Trypanosoma cruzi Tc00.1047053508041.60 (Eukaryotic peptide chain release factor GTP-binding subunit) [Q4CXW9]

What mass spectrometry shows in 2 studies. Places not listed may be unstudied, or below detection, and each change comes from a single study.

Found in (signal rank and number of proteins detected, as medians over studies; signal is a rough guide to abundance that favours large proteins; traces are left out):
• cultured cells: #440 of 3200 (1 study)
• cultured cells (Trypanosoma cruzi with Rattus norvegicus): #660 of 3100 (1 study)
• epimastigotes: #1900 of 7500 (1 study)
• amastigotes: #2900 of 4700 (1 study)

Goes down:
• metacyclic trypomastigotes vs epimastigotes [Trypanosoma cruzi Sylvio X10 metacyclic trypomastigotes purified from culture vs Trypanosoma cruzi Sylvio X10 epimastigotes from axenic culture]: 2.4-fold (n=4)